# Globin domain-containing protein (Q9CY06), Mus musculus

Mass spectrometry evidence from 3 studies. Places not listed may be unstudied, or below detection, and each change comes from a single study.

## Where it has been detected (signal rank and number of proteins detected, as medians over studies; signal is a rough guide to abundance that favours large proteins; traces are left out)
• anterior presomitic mesoderm — no. 21 of 7500 (1 study)
• posterior presomitic mesoderm — no. 21 of 7400 (1 study)
• somites — no. 36 of 7500 (1 study)
• B cells — no. 3500 of 7500 (1 study)

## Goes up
• TLR9 ligand added vs none, in wild-type B cells stimulated with anti-IgM and anti-CD40 — splenic CD23+ B cells from mice, purified and stimulated in vitro — 1.7× (n=4)
• TLR9 ligand added vs none, in Rock1 knockout B cells stimulated with anti-IgM and anti-CD40 — splenic CD23+ B cells from mice, purified and stimulated in vitro — 1.7× (n=4)
• voluntary wheel running vs sedentary, female mice at ZT16 — quadriceps muscle of young mice — 1.5× (n=3)